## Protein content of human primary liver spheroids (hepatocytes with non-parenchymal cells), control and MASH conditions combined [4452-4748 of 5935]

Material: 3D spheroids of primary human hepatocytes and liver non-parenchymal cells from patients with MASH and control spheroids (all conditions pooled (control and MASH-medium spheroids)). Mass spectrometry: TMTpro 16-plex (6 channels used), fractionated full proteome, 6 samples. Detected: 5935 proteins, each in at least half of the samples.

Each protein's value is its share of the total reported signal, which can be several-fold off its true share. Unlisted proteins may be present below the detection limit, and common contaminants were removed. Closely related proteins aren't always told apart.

Rank	Symbol	Protein name	Abundance (ppm)
4452	TEP1	Telomerase protein component 1	8.9
4453	SGK2	Serine/threonine-protein kinase Sgk2	8.9
4454	TRRAP	Transformation/transcription domain-associated protein	8.9
4455	PEX10	Peroxisome biogenesis factor 10	8.9
4456	SMARCA4	SWI/SNF-related matrix-associated actin-dependent regulator of chromatin subfamily A member 4	8.9
4457	RAB4B	Ras-related protein Rab-4B	8.9
4458	RBM34	RNA-binding protein 34	8.9
4459	TRMT11	tRNA (guanine(10)-N(2))-methyltransferase TRMT11	8.9
4460	TRMT2A	tRNA (uracil-5-)-methyltransferase homolog A	8.8
4461	HGH1	Protein HGH1 homolog	8.8
4462	PTX3	Pentraxin-related protein PTX3	8.8
4463	IFI30	Gamma-interferon-inducible lysosomal thiol reductase	8.8
4464	C2CD5	C2 domain-containing protein 5	8.8
4465	NAA16	N-alpha-acetyltransferase 16, NatA auxiliary subunit	8.8
4466	UFM1	Ubiquitin-fold modifier 1	8.8
4467	TTC39A	Tetratricopeptide repeat protein 39A	8.7
4468	ARAP1	Arf-GAP with Rho-GAP domain, ANK repeat and PH domain-containing protein 1	8.7
4469	UNC13B	Protein unc-13 homolog B	8.7
4470	HSDL1	Inactive hydroxysteroid dehydrogenase-like protein 1	8.7
4471	NCBP2AS2	Protein NCBP2AS2	8.7
4472	MOB2	MOB kinase activator 2	8.7
4473	BOLA2	BolA-like protein 2	8.7
4474	TMEM87A	Transmembrane protein 87A	8.7
4475	GGPS1	Geranylgeranyl pyrophosphate synthase	8.7
4476	DICER1	Endoribonuclease Dicer	8.7
4477	MCMBP	Mini-chromosome maintenance complex-binding protein	8.7
4478	SLC6A12	Sodium- and chloride-dependent betaine transporter	8.7
4479	KCTD10	BTB/POZ domain-containing adapter for CUL3-mediated RhoA degradation protein 3	8.7
4480	ASNS	Asparagine synthetase [glutamine-hydrolyzing]	8.7
4481	IWS1	Protein IWS1 homolog	8.7
4482	PLEKHA1	Pleckstrin homology domain-containing family A member 1	8.6
4483	KIAA1671	Uncharacterized protein KIAA1671	8.6
4484	FRYL	Protein furry homolog-like	8.6
4485	BACC1	BPTF-associated chromatin complex component 1	8.6
4486	CRLF3	Cytokine receptor-like factor 3	8.6
4487	ZC3H11A/ZC3H11B	Zinc finger CCCH domain-containing protein 11A	8.6
4488	CHMP7	Charged multivesicular body protein 7	8.6
4489	TOMM20	Mitochondrial import receptor subunit TOM20 homolog	8.6
4490	PMM1	Phosphomannomutase 1	8.6
4491	BCAR1	Breast cancer anti-estrogen resistance protein 1	8.6
4492	WDR6	tRNA (34-2'-O)-methyltransferase regulator WDR6	8.6
4493	BORCS6	BLOC-1-related complex subunit 6	8.6
4494	UBR3	E3 ubiquitin-protein ligase UBR3	8.6
4495	TMOD2	Tropomodulin-2	8.6
4496	AVEN	Cell death regulator Aven	8.5
4497	TTPAL	Alpha-tocopherol transfer protein-like	8.5
4498	PANK2/PANK3	Pantothenate kinase 2, mitochondrial	8.5
4499	STARD3NL	STARD3 N-terminal-like protein	8.5
4500	RXRA	Retinoic acid receptor RXR-alpha	8.5
4501	GRTP1	Growth hormone-regulated TBC protein 1	8.5
4502	PNPLA4	Patatin-like phospholipase domain-containing protein 4	8.5
4503	ST3GAL1	CMP-N-acetylneuraminate-beta-galactosamide-alpha-2,3-sialyltransferase 1	8.5
4504	STARD7	StAR-related lipid transfer protein 7, mitochondrial	8.5
4505	COX17	Cytochrome c oxidase copper chaperone	8.5
4506	METTL15	12S rRNA N(4)-cytidine methyltransferase METTL15	8.4
4507	TMEM165	Putative divalent cation/proton antiporter TMEM165	8.4
4508	DMAC2L	ATP synthase subunit s, mitochondrial	8.4
4509	MTFP1	Mitochondrial fission process protein 1	8.4
4510	MGAT2	Alpha-1,6-mannosyl-glycoprotein 2-beta-N-acetylglucosaminyltransferase	8.4
4511	OCRL	Inositol polyphosphate 5-phosphatase OCRL	8.3
4512	TOM1L2	TOM1-like protein 2	8.3
4513	PRPSAP1	Phosphoribosyl pyrophosphate synthase-associated protein 1	8.3
4514	NKRF	NF-kappa-B-repressing factor	8.3
4515	LRMDA	Leucine-rich melanocyte differentiation-associated protein	8.3
4516	NSUN6	tRNA (cytosine(72)-C(5))-methyltransferase NSUN6	8.3
4517	HPN	Serine protease hepsin	8.3
4518	MED24	Mediator of RNA polymerase II transcription subunit 24	8.3
4519	SLC27A1	Long-chain fatty acid transport protein 1	8.3
4520	PLEKHF2	Pleckstrin homology domain-containing family F member 2	8.2
4521	AKAP17A	A-kinase anchor protein 17A	8.2
4522	PPAN	Suppressor of SWI4 1 homolog	8.2
4523	PLEK2	Pleckstrin-2	8.2
4524	QRICH1	Transcriptional regulator QRICH1	8.2
4525	WWP1	NEDD4-like E3 ubiquitin-protein ligase WWP1	8.2
4526	MTERF4	Transcription termination factor 4, mitochondrial	8.2
4527	VPS28	Vacuolar protein sorting-associated protein 28 homolog	8.2
4528	EXOSC7	Exosome complex component RRP42	8.2
4529	XRCC4	DNA repair protein XRCC4	8.1
4530	DDX51	ATP-dependent RNA helicase DDX51	8.1
4531	INPP5K	Inositol polyphosphate 5-phosphatase K	8.1
4532	TPPP	Tubulin polymerization-promoting protein	8.1
4533	GOSR2	Golgi SNAP receptor complex member 2	8.1
4534	TMBIM1	Protein lifeguard 3	8.1
4535	MRPL50	Large ribosomal subunit protein mL50	8.1
4536	NOC4L	Nucleolar complex protein 4 homolog	8.1
4537	ADAMTSL4	ADAMTS-like protein 4	8.1
4538	SREBF2	Sterol regulatory element-binding protein 2	8
4539	NEBL	Nebulette	8
4540	TSC2	Tuberin	8
4541	RAB8B	Ras-related protein Rab-8B	8
4542	COX14	Cytochrome c oxidase assembly protein COX14	8
4543	EMC6	ER membrane protein complex subunit 6	8
4544	FIG4	Polyphosphoinositide phosphatase	8
4545	CA13	Carbonic anhydrase 13	8
4546	EFEMP2	EGF-containing fibulin-like extracellular matrix protein 2	8
4547	RFT1	Man(5)GlcNAc(2)-PP-dolichol translocation protein RFT1	8
4548	MSH6	DNA mismatch repair protein Msh6	8
4549	UTP20	Small subunit processome component 20 homolog	8
4550	ARSB	Arylsulfatase B	7.9
4551	RPL7L1	Ribosomal protein uL30-like	7.9
4552	WDR43	WD repeat-containing protein 43	7.9
4553	IRF2BP2	Interferon regulatory factor 2-binding protein 2	7.9
4554	RAP2A	Ras-related protein Rap-2a	7.9
4555	GEMIN4	Gem-associated protein 4	7.9
4556	GYS1	Glycogen [starch] synthase, muscle	7.9
4557	PAAF1	Proteasomal ATPase-associated factor 1	7.9
4558	TANK	TRAF family member-associated NF-kappa-B activator	7.9
4559	TPRKB	EKC/KEOPS complex subunit TPRKB	7.9
4560	CAPN15	Calpain-15	7.9
4561	PAF1	RNA polymerase II-associated factor 1 homolog	7.9
4562	MINPP1	Multiple inositol polyphosphate phosphatase 1	7.9
4563	AAAS	Aladin	7.9
4564	RABGAP1L	Rab GTPase-activating protein 1-like	7.9
4565	FAM120B	Constitutive coactivator of peroxisome proliferator-activated receptor gamma	7.9
4566	RABGEF1	Rab5 GDP/GTP exchange factor	7.9
4567	ANO1	Anoctamin-1	7.8
4568	VMA12	Vacuolar ATPase assembly protein VMA12	7.8
4569	ARRB1	Beta-arrestin-1	7.8
4570	NUP43	Nucleoporin Nup43	7.8
4571	DR1	Protein Dr1	7.8
4572	CRYZL1	Quinone oxidoreductase-like protein 1	7.8
4573	TRMT1	tRNA (guanine(26)-N(2))-dimethyltransferase	7.8
4574	CWF19L1	CWF19-like protein 1	7.8
4575	SPAG7	Sperm-associated antigen 7	7.8
4576	RFC3	Replication factor C subunit 3	7.8
4577	TAMM41	Phosphatidate cytidylyltransferase, mitochondrial	7.7
4578	SUSD2	Sushi domain-containing protein 2	7.7
4579	VAMP5	Vesicle-associated membrane protein 5	7.7
4580	ITGA9	Integrin alpha-9	7.7
4581	C6orf47	Uncharacterized protein C6orf47	7.7
4582	TRIM14	Tripartite motif-containing protein 14	7.7
4583	PEG10	Retrotransposon-derived protein PEG10	7.7
4584	GIGYF1	GRB10-interacting GYF protein 1	7.7
4585	UPF3B	Regulator of nonsense transcripts 3B	7.7
4586	ANKLE2	Ankyrin repeat and LEM domain-containing protein 2	7.7
4587	OTUD4	OTU domain-containing protein 4	7.6
4588	PRPF39	Pre-mRNA-processing factor 39	7.6
4589	RAMAC	RNA guanine-N7 methyltransferase activating subunit	7.6
4590	PLCXD3	PI-PLC X domain-containing protein 3	7.6
4591	DAB2IP	Disabled homolog 2-interacting protein	7.6
4592	ANKRD28	Serine/threonine-protein phosphatase 6 regulatory ankyrin repeat subunit A	7.6
4593	RELB	Transcription factor RelB	7.6
4594	SPOUT1	28S rRNA (uridine-N(3))-methyltransferase	7.6
4595	MAP7D3	MAP7 domain-containing protein 3	7.6
4596	VIRMA	Protein virilizer homolog	7.6
4597	EPB41L4B	Band 4.1-like protein 4B	7.6
4598	TTC39B	Tetratricopeptide repeat protein 39B	7.6
4599	ITPRIP	Inositol 1,4,5-trisphosphate receptor-interacting protein	7.6
4600	ZNRF2	E3 ubiquitin-protein ligase ZNRF2	7.6
4601	PRPF38B	Pre-mRNA-splicing factor 38B	7.6
4602	POLR1E	DNA-directed RNA polymerase I subunit RPA49	7.6
4603	NRBP1	Nuclear receptor-binding protein	7.5
4604	SRCIN1	SRC kinase signaling inhibitor 1	7.5
4605	MRPL17	Large ribosomal subunit protein bL17m	7.5
4606	LAMTOR1	Ragulator complex protein LAMTOR1	7.5
4607	DMXL1	DmX-like protein 1	7.5
4608	CCDC61	Centrosomal protein CCDC61	7.5
4609	CDHR2	Cadherin-related family member 2	7.5
4610	SPTLC2	Serine palmitoyltransferase 2	7.5
4611	WIPF3	WAS/WASL-interacting protein family member 3	7.5
4612	SYNE3	Nesprin-3	7.5
4613	TAOK1	Serine/threonine-protein kinase TAO1	7.5
4614	CD74	HLA class II histocompatibility antigen gamma chain	7.5
4615	PLAUR	Urokinase plasminogen activator surface receptor	7.5
4616	TMEM179B	Transmembrane protein 179B	7.4
4617	SMCHD1	Structural maintenance of chromosomes flexible hinge domain-containing protein 1	7.4
4618	SPAST	Spastin	7.4
4619	CHD1	Chromodomain-helicase-DNA-binding protein 1	7.4
4620	CD2BP2	CD2 antigen cytoplasmic tail-binding protein 2	7.4
4621	AAR2	Protein AAR2 homolog	7.4
4622	WDR81	WD repeat-containing protein 81	7.4
4623	MACO1	Macoilin	7.4
4624	YTHDC2	3'-5' RNA helicase YTHDC2	7.3
4625	DIPK1A	Divergent protein kinase domain 1A	7.3
4626	COPS7B	COP9 signalosome complex subunit 7b	7.3
4627	FTO	Alpha-ketoglutarate-dependent dioxygenase FTO	7.3
4628	SPART	Spartin	7.3
4629	CRELD1	Protein disulfide isomerase CRELD1	7.3
4630	FAM20B	Glycosaminoglycan xylosylkinase	7.3
4631	KCTD18	BTB/POZ domain-containing protein KCTD18	7.3
4632	UAP1L1	UDP-N-acetylhexosamine pyrophosphorylase-like protein 1	7.3
4633	USP25	Ubiquitin carboxyl-terminal hydrolase 25	7.3
4634	IRAK4	Interleukin-1 receptor-associated kinase 4	7.3
4635	RPP38	Ribonuclease P protein subunit p38	7.3
4636	PRKRA	Interferon-inducible double-stranded RNA-dependent protein kinase activator A	7.3
4637	SGCB	Beta-sarcoglycan	7.3
4638	MTRF1	Peptide chain release factor 1, mitochondrial	7.3
4639	CLGN	Calmegin	7.3
4640	SURF6	Surfeit locus protein 6	7.3
4641	NAA35	N-alpha-acetyltransferase 35, NatC auxiliary subunit	7.2
4642	ITFG1	T-cell immunomodulatory protein	7.2
4643	CCZ1/CCZ1B	Vacuolar fusion protein CCZ1 homolog	7.2
4644	SH3KBP1	SH3 domain-containing kinase-binding protein 1	7.2
4645	INTS2	Integrator complex subunit 2	7.2
4646	NBEAL1	Neurobeachin-like protein 1	7.2
4647	VPS13D	Intermembrane lipid transfer protein VPS13D	7.2
4648	MTSS2	Protein MTSS 2	7.2
4649	CSNK1G2/CSNK1G1/CSNK1G3	Casein kinase I isoform gamma-2	7.2
4650	TSPAN6	Tetraspanin-6	7.2
4651	GGA2	ADP-ribosylation factor-binding protein GGA2	7.2
4652	F8A1	40-kDa huntingtin-associated protein	7.2
4653	PAFAH1B2	Platelet-activating factor acetylhydrolase IB subunit alpha2	7.1
4654	ATP6AP2	Renin receptor	7.1
4655	PEX2	Peroxisome biogenesis factor 2	7.1
4656	SLC30A1	Proton-coupled zinc antiporter SLC30A1	7.1
4657	NFATC3	Nuclear factor of activated T-cells, cytoplasmic 3	7.1
4658	DNAJC17	DnaJ homolog subfamily C member 17	7.1
4659	SLC20A2	Sodium-dependent phosphate transporter 2	7.1
4660	CDC40	Pre-mRNA-processing factor 17	7.1
4661	DDX28	Probable ATP-dependent RNA helicase DDX28	7.1
4662	ZC3H13	Zinc finger CCCH domain-containing protein 13	7.1
4663	SELENOK	Selenoprotein K	7.1
4664	ICA1	Islet cell autoantigen 1	7.1
4665	NIP7	60S ribosome subunit biogenesis protein NIP7 homolog	7.1
4666	CNOT9	CCR4-NOT transcription complex subunit 9	7.1
4667	IL32	Interleukin-32	7.1
4668	ZNF574	Zinc finger protein 574	7.1
4669	PPP4R2	Serine/threonine-protein phosphatase 4 regulatory subunit 2	7.1
4670	PALM	Paralemmin-1	7.1
4671	PTPN9	Tyrosine-protein phosphatase non-receptor type 9	7
4672	ABCG8	ATP-binding cassette sub-family G member 8	7
4673	PPP2R5A	Serine/threonine-protein phosphatase 2A 56 kDa regulatory subunit alpha isoform	7
4674	PEX11G	Peroxisomal membrane protein 11C	7
4675	GSPT2	Eukaryotic peptide chain release factor GTP-binding subunit ERF3B	7
4676	EPN2	Epsin-2	7
4677	CASP4	Caspase-4	7
4678	CGGBP1	CGG triplet repeat-binding protein 1	7
4679	PPP1R9B	Neurabin-2	7
4680	RPAP3	RNA polymerase II-associated protein 3	7
4681	SMTN	Smoothelin	7
4682	PPTC7	Protein phosphatase PTC7 homolog	7
4683	GCK	Hexokinase-4	7
4684	UEVLD	Ubiquitin-conjugating enzyme E2 variant 3	7
4685	SERINC5	Serine incorporator 5	7
4686	NTAN1	Protein N-terminal asparagine amidohydrolase	7
4687	RHBDF1	Inactive rhomboid protein 1	7
4688	SOS1	Son of sevenless homolog 1	7
4689	RNF123	E3 ubiquitin-protein ligase RNF123	7
4690	WAPL	Wings apart-like protein homolog	7
4691	SLC25A16	Solute carrier family 25 member 16	7
4692	NHSL1	NHS-like protein 1	6.9
4693	TMEM120A	Transmembrane protein 120A	6.9
4694	NOSIP	Nitric oxide synthase-interacting protein	6.9
4695	TAF9	Transcription initiation factor TFIID subunit 9	6.9
4696	PHF3	PHD finger protein 3	6.9
4697	PSD3	PH and SEC7 domain-containing protein 3	6.9
4698	MAK16	Protein MAK16 homolog	6.9
4699	UBE2F	NEDD8-conjugating enzyme UBE2F	6.9
4700	TBC1D23	TBC1 domain family member 23	6.9
4701	MYO5A	Unconventional myosin-Va	6.9
4702	RANBP10	Ran-binding protein 10	6.9
4703	MARVELD2	MARVEL domain-containing protein 2	6.9
4704	MAEA	E3 ubiquitin-protein transferase MAEA	6.9
4705	TUBG1/TUBG2	Tubulin gamma-1 chain	6.9
4706	UBTD2/UBTD1	Ubiquitin domain-containing protein 2	6.9
4707	MARCKSL1	MARCKS-related protein	6.9
4708	UBAC1	Ubiquitin-associated domain-containing protein 1	6.9
4709	MRRF	Ribosome-recycling factor, mitochondrial	6.8
4710	UBL5	Ubiquitin-like protein 5	6.8
4711	COX20	Cytochrome c oxidase assembly protein COX20, mitochondrial	6.8
4712	PATL1	Protein PAT1 homolog 1	6.8
4713	CD55	Complement decay-accelerating factor	6.8
4714	ITGB6	Integrin beta-6	6.8
4715	RRM1	Ribonucleoside-diphosphate reductase large subunit	6.8
4716	NDRG3	Protein NDRG3	6.8
4717	AFG2A	ATPase family gene 2 protein homolog A	6.8
4718	MYO15B	Unconventional myosin-XVB	6.8
4719	ANKZF1	tRNA endonuclease ANKZF1	6.8
4720	TRMT5	tRNA (guanine(37)-N(1))-methyltransferase	6.8
4721	WWC2	Protein WWC2	6.8
4722	PARS2	Probable proline--tRNA ligase, mitochondrial	6.8
4723	C1orf198	Uncharacterized protein C1orf198	6.8
4724	DHRS11	Dehydrogenase/reductase SDR family member 11	6.8
4725	TBXAS1	Thromboxane-A synthase	6.7
4726	USP20	Ubiquitin carboxyl-terminal hydrolase 20	6.7
4727	PKN1	Serine/threonine-protein kinase N1	6.7
4728	EEF2K	Eukaryotic elongation factor 2 kinase	6.7
4729	GTF2H2C/GTF2H2	General transcription factor IIH subunit 2-like protein	6.7
4730	FIBIN	Fin bud initiation factor homolog	6.7
4731	UBE2Z	Ubiquitin-conjugating enzyme E2 Z	6.7
4732	PARD6B/PARD6G	Partitioning defective 6 homolog beta	6.7
4733	MTMR12	Myotubularin-related protein 12	6.7
4734	TRPV2	Transient receptor potential cation channel subfamily V member 2	6.7
4735	VASN	Vasorin	6.7
4736	WDR3	WD repeat-containing protein 3	6.6
4737	DHRS13	Dehydrogenase/reductase SDR family member 13	6.6
4738	BTAF1	TATA-binding protein-associated factor 172	6.6
4739	HDAC10	Polyamine deacetylase HDAC10	6.6
4740	PFDN5	Prefoldin subunit 5	6.6
4741	CMTM4	CKLF-like MARVEL transmembrane domain-containing protein 4	6.6
4742	RPTOR	Regulatory-associated protein of mTOR	6.6
4743	ZMIZ1/ZMIZ2	Zinc finger MIZ domain-containing protein 1	6.6
4744	FILIP1L	Filamin A-interacting protein 1-like	6.6
4745	WDR59	GATOR2 complex protein WDR59	6.6
4746	POLR2I	DNA-directed RNA polymerase II subunit RPB9	6.6
4747	PPM1E	Protein phosphatase 1E	6.6
4748	PAXBP1	PAX3- and PAX7-binding protein 1	6.6